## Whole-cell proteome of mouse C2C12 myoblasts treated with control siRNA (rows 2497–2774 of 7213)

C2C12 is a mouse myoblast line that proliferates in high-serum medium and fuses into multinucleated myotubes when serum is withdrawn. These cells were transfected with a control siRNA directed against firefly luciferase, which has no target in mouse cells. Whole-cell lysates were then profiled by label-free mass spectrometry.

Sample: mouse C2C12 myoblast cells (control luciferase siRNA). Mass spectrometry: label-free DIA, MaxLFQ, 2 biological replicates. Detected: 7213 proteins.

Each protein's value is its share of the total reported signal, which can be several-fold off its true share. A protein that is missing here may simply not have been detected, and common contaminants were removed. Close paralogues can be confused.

| Gene | Name | Abundance (ppm) |
| --- | --- | --- |
| Gprc5a | Retinoic acid-induced protein 3 | 57 |
| Gstz1 | Maleylacetoacetate isomerase | 57 |
| Ube2i | SUMO-conjugating enzyme UBC9 | 57 |
| Snx24 | Sorting nexin-24 | 57 |
| Acot8 | Acyl-coenzyme A thioesterase 8 | 57 |
| Pdxk | Pyridoxal kinase | 57 |
| Tbl3 | Transducin beta-like protein 3 | 57 |
| Snx27 | Sorting nexin-27 | 57 |
| Ints9 | Integrator complex subunit 9 | 57 |
| Paip1 | Polyadenylate-binding protein-interacting protein 1 | 57 |
| Stim1 | Stromal interaction molecule 1 | 57 |
| Rtf1 | RNA polymerase-associated protein RTF1 homolog | 57 |
| Tars2 | Threonine--tRNA ligase, mitochondrial | 57 |
| Prrx1 | Paired mesoderm homeobox protein 1 | 57 |
| Kif1a | Kinesin-like protein KIF1A | 57 |
| Mia3 | Transport and Golgi organization protein 1 homolog | 57 |
| Trip11 | Thyroid hormone receptor interactor 11 | 57 |
| Rae1 | mRNA export factor | 57 |
| Rrp9 | U3 small nucleolar RNA-interacting protein 2 | 57 |
| Pnn | Pinin | 57 |
| Afg2a | ATPase family gene 2 protein homolog A | 56 |
| Ptk2 | Focal adhesion kinase 1 | 56 |
| Xpo7 | Exportin-7 | 56 |
| Mtcl2 | Microtubule cross-linking factor 2 | 56 |
| Tmem33 | Transmembrane protein 33 | 56 |
| Gphn | Gephyrin | 56 |
| Appl1 | DCC-interacting protein 13-alpha | 56 |
| Pus10 | tRNA pseudouridine synthase Pus10 | 56 |
| Cttnbp2nl | CTTNBP2 N-terminal-like protein | 56 |
| Uap1 | UDP-N-acetylhexosamine pyrophosphorylase | 56 |
| Pdcd4 | Programmed cell death protein 4 | 56 |
| Znf622 | Cytoplasmic 60S subunit biogenesis factor ZNF622 | 56 |
| Tmem59 | Transmembrane protein 59 | 56 |
| Sco2 | Protein SCO2 homolog, mitochondrial | 56 |
| Mms19 | MMS19 nucleotide excision repair protein homolog | 56 |
| Ptpn14 | Tyrosine-protein phosphatase non-receptor type 14 | 56 |
| Psme4 | Proteasome activator complex subunit 4 | 56 |
| Fam3c | Protein FAM3C | 56 |
| Nhsl3 | NHS-like protein 3 | 56 |
| Ube2z | Ubiquitin-conjugating enzyme E2 Z | 56 |
| Emc7 | Endoplasmic reticulum membrane protein complex subunit 7 | 56 |
| Psen1 | Presenilin-1 | 56 |
| Pcid2 | PCI domain-containing protein 2 | 56 |
| Oga | Protein O-GlcNAcase | 56 |
| Rps6kb2 | Ribosomal protein S6 kinase beta-2 | 56 |
| Armcx3 | Armadillo repeat-containing X-linked protein 3 | 56 |
| Mocs3 | Adenylyltransferase and sulfurtransferase MOCS3 | 56 |
| Capn6 | Calpain-6 | 56 |
| Kifc3 | Kinesin-like protein KIFC3 | 56 |
| Cenpv | Centromere protein V | 56 |
| Erg28 | Ergosterol biosynthetic protein 28 homolog | 56 |
| Aarsd1 | Alanyl-tRNA editing protein Aarsd1 | 56 |
| Ube2h | Ubiquitin-conjugating enzyme E2 H | 56 |
| Wdhd1 | WD repeat and HMG-box DNA-binding protein 1 | 55 |
| Pecr | Peroxisomal trans-2-enoyl-CoA reductase | 55 |
| Cd109 | CD109 antigen | 55 |
| Impdh1 | Inosine-5'-monophosphate dehydrogenase 1 | 55 |
| Srsf10 | Serine/arginine-rich splicing factor 10 | 55 |
| Tax1bp3 | Tax1-binding protein 3 | 55 |
| Ndufb9 | NADH dehydrogenase [ubiquinone] 1 beta subcomplex subunit 9 | 55 |
| Kif1c | Kinesin-like protein KIF1C | 55 |
| Rbx1 | E3 ubiquitin-protein ligase RBX1 | 55 |
| Ptcd3 | Small ribosomal subunit protein mS39 | 55 |
| Cand2 | Cullin-associated NEDD8-dissociated protein 2 | 55 |
| Sorbs2 | Sorbin and SH3 domain-containing protein 2 | 55 |
| Cnot7 | CCR4-NOT transcription complex subunit 7 | 55 |
| Gpc1 | Glypican-1 | 55 |
| Acad8 | Isobutyryl-CoA dehydrogenase, mitochondrial | 55 |
| Septin8 | Septin-8 | 55 |
| Steep1 | STING ER exit protein | 55 |
| Stam | Signal transducing adapter molecule 1 | 55 |
| Alg5 | Dolichyl-phosphate beta-glucosyltransferase | 55 |
| Btaf1 | B-TFIID TATA-box-binding protein-associated factor 1 | 55 |
| Bak1 | Bcl-2 homologous antagonist/killer | 55 |
| Chmp2a | Charged multivesicular body protein 2a | 55 |
| Eml2 | Echinoderm microtubule-associated protein-like 2 | 55 |
| Osbpl3 | Oxysterol-binding protein-related protein 3 | 55 |
| Gnpnat1 | Glucosamine 6-phosphate N-acetyltransferase | 55 |
| Slc49a4 | Solute carrier family 49 member 4 | 55 |
| Mrpl58 | Large ribosomal subunit protein mL62 | 55 |
| Baiap2l1 | BAR/IMD domain-containing adapter protein 2-like 1 | 55 |
| Mrpl14 | Large ribosomal subunit protein uL14m | 55 |
| Tbc1d17 | TBC1 domain family member 17 | 55 |
| Usp10 | Ubiquitin carboxyl-terminal hydrolase 10 | 55 |
| Agk | Acylglycerol kinase, mitochondrial | 55 |
| Mrps15 | Small ribosomal subunit protein uS15m | 55 |
| Araf | Serine/threonine-protein kinase A-Raf | 55 |
| Tbl2 | Transducin beta-like protein 2 | 55 |
| Ubxn4 | UBX domain-containing protein 4 | 55 |
| Piezo1 | Piezo-type mechanosensitive ion channel component 1 | 55 |
| Babam2 | BRISC and BRCA1-A complex member 2 | 55 |
| Skic3 | Superkiller complex protein 3 | 55 |
| Ube2e2 | Ubiquitin-conjugating enzyme E2 E2 | 55 |
| Eps15 | Epidermal growth factor receptor substrate 15 | 55 |
| Mrps22 | Small ribosomal subunit protein mS22 | 54 |
| Heatr5a | HEAT repeat-containing protein 5A | 54 |
| Mier1 | Mesoderm induction early response protein 1 | 54 |
| Ppat | Amidophosphoribosyltransferase | 54 |
| Nup62 | Nuclear pore glycoprotein p62 | 54 |
| Snx18 | Sorting nexin-18 | 54 |
| Zswim8 | Zinc finger SWIM domain-containing protein 8 | 54 |
| Pbxip1 | Pre-B-cell leukemia transcription factor-interacting protein 1 | 54 |
| Igfbp7 | Insulin-like growth factor-binding protein 7 | 54 |
| Tsfm | Elongation factor Ts, mitochondrial | 54 |
| Creb1 | Cyclic AMP-responsive element-binding protein 1 | 54 |
| Fstl1 | Follistatin-related protein 1 | 54 |
| Wdr5 | WD repeat-containing protein 5 | 54 |
| Gpt2 | Alanine aminotransferase 2 | 54 |
| Mrps21 | Small ribosomal subunit protein bS21m | 54 |
| Klhl9 | Kelch-like protein 9 | 54 |
| Slc12a7 | Solute carrier family 12 member 7 | 54 |
| Clpp | ATP-dependent Clp protease proteolytic subunit, mitochondrial | 54 |
| Itgb5 | Integrin beta-5 | 54 |
| Cox5a | Cytochrome c oxidase subunit 5A, mitochondrial | 54 |
| Riok3 | Serine/threonine-protein kinase RIO3 | 54 |
| Dis3l2 | DIS3-like exonuclease 2 | 54 |
| Gtpbp4 | GTP-binding protein 4 | 54 |
| Stx4 | Syntaxin-4 | 54 |
| Ube3a | Ubiquitin-protein ligase E3A | 54 |
| Cadm1 | Cell adhesion molecule 1 | 54 |
| Them6 | Protein THEM6 | 54 |
| Lsm8 | U6 snRNA-associated Sm-like protein LSm8 | 54 |
| Mtfr1l | Mitochondrial fission regulator 1-like | 54 |
| Ppp6r1 | Serine/threonine-protein phosphatase 6 regulatory subunit 1 | 54 |
| Agfg2 | Arf-GAP domain and FG repeat-containing protein 2 | 54 |
| Cdc23 | Cell division cycle protein 23 homolog | 54 |
| Son | Protein SON | 53 |
| Arhgef10l | Rho guanine nucleotide exchange factor 10-like protein | 53 |
| Tusc3 | Dolichyl-diphosphooligosaccharide--protein glycosyltransferase subunit TUSC3 | 53 |
| Hycc1 | Hyccin | 53 |
| Mroh1 | Maestro heat-like repeat-containing protein family member 1 | 53 |
| Casp9 | Caspase-9 | 53 |
| H1f10 | H1 histone family, member X | 53 |
| Lyplal1 | Lysophospholipase-like protein 1 | 53 |
| Ddx56 | Probable ATP-dependent RNA helicase DDX56 | 53 |
| Snu13 | NHP2-like protein 1 | 53 |
| Kank1 | KN motif and ankyrin repeat domains 1 | 53 |
| Plekha2 | Pleckstrin homology domain-containing family A member 2 | 53 |
| Dennd10 | DENN domain-containing protein 10 | 53 |
| Tmem19 | Transmembrane protein 19 | 53 |
| Obsl1 | Obscurin-like protein 1 | 53 |
| Tor1b | Torsin-1B | 53 |
| Abraxas2 | BRISC complex subunit Abraxas 2 | 53 |
| Nfu1 | NFU1 iron-sulfur cluster scaffold homolog, mitochondrial | 53 |
| Pon3 | Serum paraoxonase/lactonase 3 | 53 |
| Grwd1 | Glutamate-rich WD repeat-containing protein 1 | 53 |
| Fntb | Protein farnesyltransferase subunit beta | 53 |
| Dcaf7 | DDB1- and CUL4-associated factor 7 | 53 |
| Rps6kb1 | Ribosomal protein S6 kinase beta-1 | 53 |
| Mark2 | Serine/threonine-protein kinase MARK2 | 53 |
| Otulin | Ubiquitin thioesterase otulin | 53 |
| Ddx50 | ATP-dependent RNA helicase DDX50 | 53 |
| Dock5 | Dedicator of cytokinesis protein 5 | 53 |
| Yipf3 | Protein YIPF3 | 53 |
| Phax | Phosphorylated adapter RNA export protein | 53 |
| Plcd3 | 1-phosphatidylinositol 4,5-bisphosphate phosphodiesterase delta-3 | 53 |
| Plrg1 | Pleiotropic regulator 1 | 53 |
| Nvl | Nuclear valosin-containing protein-like | 53 |
| Fuca1 | Tissue alpha-L-fucosidase | 53 |
| Golga7 | Golgin subfamily A member 7 | 53 |
| Cyth2 | Cytohesin-2 | 53 |
| Ndufs5 | NADH dehydrogenase [ubiquinone] iron-sulfur protein 5 | 53 |
| Tk1 | Thymidine kinase, cytosolic | 53 |
| Tbc1d5 | TBC1 domain family member 5 | 53 |
| Mrps25 | Small ribosomal subunit protein mS25 | 53 |
| Ptgr3 | Prostaglandin reductase-3 | 52 |
| Tm9sf1 | Transmembrane 9 superfamily member 1 | 52 |
| Carm1 | Histone-arginine methyltransferase CARM1 | 52 |
| Gnaq | Guanine nucleotide-binding protein G(q) subunit alpha | 52 |
| Pus1 | Pseudouridylate synthase 1 homolog | 52 |
| Haus5 | HAUS augmin-like complex subunit 5 | 52 |
| Pacs2 | Phosphofurin acidic cluster sorting protein 2 | 52 |
| Oxa1l | Mitochondrial inner membrane protein OXA1L | 52 |
| Pcm1 | Pericentriolar material 1 protein | 52 |
| Fnbp4 | Formin-binding protein 4 | 52 |
| Ppp2r5a | Serine/threonine-protein phosphatase 2A 56 kDa regulatory subunit alpha isoform | 52 |
| Nr3c1 | Glucocorticoid receptor | 52 |
| P4ha2 | Prolyl 4-hydroxylase subunit alpha-2 | 52 |
| Nhlrc2 | NHL repeat-containing protein 2 | 52 |
| Nudcd2 | NudC domain-containing protein 2 | 52 |
| Rimoc1 | RAB7A-interacting MON1-CCZ1 complex subunit 1 | 52 |
| Armc10 | Armadillo repeat-containing protein 10 | 52 |
| Dennd2b | DENN domain-containing protein 2B | 52 |
| Inpp1 | Inositol polyphosphate 1-phosphatase | 52 |
| Tefm | Transcription elongation factor, mitochondrial | 52 |
| Rbfox2 | RNA binding protein fox-1 homolog 2 | 52 |
| Wdr18 | WD repeat-containing protein 18 | 52 |
| Rab4b | Ras-related protein Rab-4B | 52 |
| Anapc1 | Anaphase-promoting complex subunit 1 | 52 |
| Vps53 | Vacuolar protein sorting-associated protein 53 homolog | 52 |
| Hibch | 3-hydroxyisobutyryl-CoA hydrolase, mitochondrial | 52 |
| Osbpl8 | Oxysterol-binding protein-related protein 8 | 52 |
| Akr1e2 | 1,5-anhydro-D-fructose reductase | 52 |
| Nob1 | RNA-binding protein NOB1 | 52 |
| Ergic3 | Endoplasmic reticulum-Golgi intermediate compartment protein 3 | 52 |
| Mtmr6 | Phosphatidylinositol-3,5-bisphosphate 3-phosphatase MTMR6 | 52 |
| Kif4 | Chromosome-associated kinesin KIF4 | 52 |
| Kif2c | Kinesin-like protein KIF2C | 52 |
| Plcg1 | 1-phosphatidylinositol 4,5-bisphosphate phosphodiesterase gamma-1 | 52 |
| Lamc1 | Laminin subunit gamma-1 | 52 |
| Rbm28 | RNA-binding protein 28 | 51 |
| Ift56 | Intraflagellar transport protein 56 | 51 |
| Cpsf2 | Cleavage and polyadenylation specificity factor subunit 2 | 51 |
| Vmp1 | Vacuole membrane protein 1 | 51 |
| Vrk2 | Serine/threonine-protein kinase VRK2 | 51 |
| Ankrd17 | Ankyrin repeat domain-containing protein 17 | 51 |
| Aven | Cell death regulator Aven | 51 |
| Mad1l1 | Mitotic spindle assembly checkpoint protein MAD1 | 51 |
| Nup43 | Nucleoporin Nup43 | 51 |
| Tbc1d23 | TBC1 domain family member 23 | 51 |
| Kdm1a | Lysine-specific histone demethylase 1A | 51 |
| Ahctf1 | Protein ELYS | 51 |
| Mrpl44 | Large ribosomal subunit protein mL44 | 51 |
| Synj2bp | Synaptojanin-2-binding protein | 51 |
| Slc38a2 | Sodium-coupled neutral amino acid symporter 2 | 51 |
| Apeh | Acylamino-acid-releasing enzyme | 51 |
| Stx18 | Syntaxin-18 | 51 |
| Dhrs4 | Dehydrogenase/reductase SDR family member 4 | 51 |
| Ctcf | Transcriptional repressor CTCF | 51 |
| Gbe1 | 1,4-alpha-glucan-branching enzyme | 51 |
| Rps6ka4 | Ribosomal protein S6 kinase alpha-4 | 51 |
| Fkbp5 | Peptidyl-prolyl cis-trans isomerase FKBP5 | 51 |
| Rnf20 | E3 ubiquitin-protein ligase BRE1A | 51 |
| Ttc39b | Tetratricopeptide repeat protein 39B | 51 |
| Rfc1 | Replication factor C subunit 1 | 51 |
| Amfr | E3 ubiquitin-protein ligase AMFR | 51 |
| Pcyt2 | Ethanolamine-phosphate cytidylyltransferase | 51 |
| Osgep | tRNA N6-adenosine threonylcarbamoyltransferase | 51 |
| Ufm1 | Ubiquitin-fold modifier 1 | 51 |
| Kpna1 | Importin subunit alpha-5 | 51 |
| Mrps10 | Small ribosomal subunit protein uS10m | 51 |
| Mrpl2 | Large ribosomal subunit protein uL2m | 50 |
| Stxbp3 | Syntaxin-binding protein 3 | 50 |
| Ugcg | Ceramide glucosyltransferase | 50 |
| Erc1 | ELKS/Rab6-interacting/CAST family member 1 | 50 |
| Erh | Enhancer of rudimentary homolog | 50 |
| Cdk5 | Cyclin-dependent kinase 5 | 50 |
| Usp12 | Ubiquitin carboxyl-terminal hydrolase 12 | 50 |
| Mrpl15 | Large ribosomal subunit protein uL15m | 50 |
| Fbxo30 | F-box only protein 30 | 50 |
| Mthfd2 | Bifunctional methylenetetrahydrofolate dehydrogenase/cyclohydrolase, mitochondrial | 50 |
| Nrm | Nurim | 50 |
| Nme3 | Nucleoside diphosphate kinase 3 | 50 |
| Pnkp | Bifunctional polynucleotide phosphatase/kinase | 50 |
| Dctn5 | Dynactin subunit 5 | 50 |
| Shmt1 | Serine hydroxymethyltransferase, cytosolic | 50 |
| Aatf | Protein AATF | 50 |
| Sestd1 | SEC14 domain and spectrin repeat-containing protein 1 | 50 |
| Hibadh | 3-hydroxyisobutyrate dehydrogenase, mitochondrial | 50 |
| Armcx4 | Armadillo repeat-containing, X-linked 4 | 50 |
| Golga4 | Golgin subfamily A member 4 | 50 |
| Dtymk | Thymidylate kinase | 50 |
| Nipsnap1 | Protein NipSnap homolog 1 | 50 |
| Ppp2r5e | Serine/threonine-protein phosphatase 2A 56 kDa regulatory subunit epsilon isoform | 50 |
| Rabgap1 | Rab GTPase-activating protein 1 | 50 |
| Tpbg | Trophoblast glycoprotein | 50 |
| Ehbp1l1 | EH domain-binding protein 1-like protein 1 | 50 |
| Raph1 | Ras association (RalGDS/AF-6) and pleckstrin homology domains 1 | 50 |
| Alkbh3 | Alpha-ketoglutarate-dependent dioxygenase alkB homolog 3 | 50 |
| Bag5 | BAG family molecular chaperone regulator 5 | 50 |
| Cd151 | CD151 antigen | 50 |
| Exoc5 | Exocyst complex component 5 | 50 |
| Actr10 | Actin-related protein 10 | 50 |
| Rnf126 | E3 ubiquitin-protein ligase RNF126 | 50 |
| Pelo | Protein pelota homolog | 50 |
| Isoc1 | Isochorismatase domain-containing protein 1 | 50 |
| Rad21 | Double-strand-break repair protein rad21 homolog | 50 |
| Ubac2 | Ubiquitin-associated domain-containing protein 2 | 50 |
| Cnot3 | CCR4-NOT transcription complex subunit 3 | 50 |
| Dlgap5 | Disks large-associated protein 5 | 50 |
| Ppcs | Phosphopantothenate--cysteine ligase | 50 |
| Gcdh | Glutaryl-CoA dehydrogenase, mitochondrial | 50 |
| Get4 | Golgi to ER traffic protein 4 homolog | 50 |
| B3glct | Beta-1,3-glucosyltransferase | 50 |
| Letmd1 | LETM1 domain-containing protein 1 | 50 |
| Pex3 | Peroxisomal biogenesis factor 3 | 49 |
| Nup35 | Nucleoporin NUP35 | 49 |
| Mccc2 | Methylcrotonoyl-CoA carboxylase beta chain, mitochondrial | 49 |